**Tomm40 – Mitochondrial import receptor subunit TOM40 homolog in Rattus norvegicus**

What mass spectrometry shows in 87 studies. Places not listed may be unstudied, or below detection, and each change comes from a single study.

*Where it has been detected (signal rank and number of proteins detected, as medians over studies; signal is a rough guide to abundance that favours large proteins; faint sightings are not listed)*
- R28 cells; no. 530 of 4200 (1 study)
- INS-1E cells; no. 1200 of 10000 (1 study)
- atrial cardiomyocytes; no. 830 of 4400 (1 study)
- prostate; no. 830 of 3900 (1 study)
- Sertoli cells; no. 950 of 4400 (1 study)
- ovary; no. 700 of 2400 (1 study)
- cultured neuronal cells; no. 1200 of 6300 (1 study)
- heart; no. 830 of 3100 (10 studies, middle half 680 to 1500)
- primitive heart tube; no. 1300 of 7100 (1 study)
- heart primordium; no. 1300 of 7200 (1 study)
- heart left ventricle; no. 900 of 3300 (4 studies, 440 to 1000)
- kidney tubules; no. 1200 of 5900 (1 study)
- left ventricle; no. 1200 of 5400 (1 study)
- medial amygdala; no. 1100 of 4500 (1 study)
- glomerulus; no. 1300 of 6200 (1 study)
- spermatocytes; no. 1100 of 4300 (1 study)
- PC12 cells; no. 1000 of 3600 (1 study)
- heart ventricle; no. 790 of 2100 (1 study)
- primary hepatocytes; no. 800 of 2200 (1 study)
- spinal cord; no. 1400 of 5500 (4 studies, 700 to 3400)
- submandibular gland; no. 1400 of 4700 (1 study)
- INS-1 832/13 cells; no. 1200 of 3200 (1 study)
- spermatids; no. 1400 of 4200 (1 study)
- NR8383 cells; no. 1600 of 6000 (1 study)
- biotube graft; no. 850 of 1600 (1 study)
- cortical neurons; no. 1300 of 3300 (2 studies, 770 to 1800)
- astrocytes; no. 1400 of 3700 (1 study)
- right ventricle; no. 1700 of 5300 (1 study)
- neocortex; no. 1300 of 3300 (1 study)
- lateral septum; no. 1400 of 3800 (1 study)
- spleen; no. 1200 of 2600 (1 study)
- RCS cells; no. 1400 of 3400 (1 study)
- hippocampus; no. 1600 of 4200 (10 studies, middle half 1100 to 1900)
- medial prefrontal cortex; no. 1700 of 4500 (1 study)
- cerebellum molecular layer; no. 1800 of 5100 (1 study)
- kidney; no. 1700 of 4000 (6 studies, 840 to 2500)
- muscle; no. 1000 of 1400 (1 study)
- INS-1 cells; no. 1900 of 5000 (1 study)
- frontal cortex; no. 2000 of 5800 (2 studies, 2000 to 2100)
- liver; no. 1600 of 3400 (9 studies, middle half 1400 to 2200)
- cerebral cortex; no. 1800 of 3900 (1 study)
- trigeminal ganglion; no. 2000 of 4800 (1 study)
- right atrium; no. 2200 of 5700 (1 study)
- left atrium; no. 2200 of 5600 (1 study)
- skeletal muscle; no. 1500 of 2600 (2 studies, 740 to 2200)
- cardiomyocytes; no. 1900 of 4000 (3 studies, 1600 to 2000)
- bone marrow mesenchymal stromal cells; no. 2600 of 7300 (1 study)
- thymus; no. 1900 of 3800 (1 study)
- brain; no. 1700 of 3000 (8 studies, middle half 1400 to 2100)
- neurointermediate lobe of pituitary; no. 2600 of 7400 (2 studies, 2300 to 3000)
- testis; no. 1700 of 3000 (4 studies, 1100 to 2700)
- cardiomyocyte-neuron co-culture; no. 1600 of 2500 (1 study)
- nucleus accumbens; no. 2700 of 5900 (2 studies, 1900 to 3600)
- cerebellar white matter; no. 2500 of 4900 (1 study)
- oligodendrocyte precursor cells; no. 2300 of 3400 (1 study)
- lung; no. 3300 of 5100 (3 studies, 1400 to 3500)

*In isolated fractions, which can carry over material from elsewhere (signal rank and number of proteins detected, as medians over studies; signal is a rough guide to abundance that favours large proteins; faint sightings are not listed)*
- INS-1E cells, nucleus; no. 240 of 9300 (1 study)
- L6 myoblasts, membranes; no. 290 of 6200 (1 study)
- spermatids, manchette; no. 310 of 1700 (1 study)
- right ventricle, mitochondria; no. 640 of 2500 (1 study)
- INS-1E cells, membranes; no. 1300 of 9300 (1 study)
- frontal cortex, synaptosomes; no. 1400 of 6700 (1 study)
- hippocampus, synaptoneurosomes; no. 1100 of 3800 (1 study)

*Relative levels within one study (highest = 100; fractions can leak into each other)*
- left ventricle 100, right ventricle 58, right atrium 30, left atrium 30
- brain 100, heart 92, kidney 78, skeletal muscle 69, down to lung 24
- kidney 100, skeletal muscle 53, testis 47, lung 28
- angiotumoroids 100, microvascular fragment spheroids 67, tumor cell spheroids 29
- fractions of INS-1E cells: nucleus 100, whole 10, membranes 8

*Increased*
- angiotumoroid (tumor cells plus microvascular fragments) vs tumor cell spheroid, in angiotumoroids of primary rat breast tumor cells co-cultured with adipose-derived microvascular fragments in low-attachment culture vs spheroids of primary rat breast tumor cells grown in low-attachment culture: 3-fold (n=4)

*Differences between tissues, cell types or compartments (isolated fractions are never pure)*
- brain vs liver, in Rattus norvegicus: 1.7-fold higher (n=3)
- nucleus vs total lysate, in Rattus norvegicus INS-1E cells: 9.7-fold higher (n=3)
- kidney vs lung, in Rattus norvegicus: 3.5-fold higher (n=8, technical repeats)
- left atrium vs left ventricle, in heart tissue of rats: 3.3-fold lower (n=3)
- lung vs kidney, in Rattus norvegicus: 3.8-fold lower (n=4)
- leg muscle vs kidney, in Rattus norvegicus: 1.7-fold lower (n=4)
- testis vs kidney, in Rattus norvegicus: 2.1-fold lower (n=4)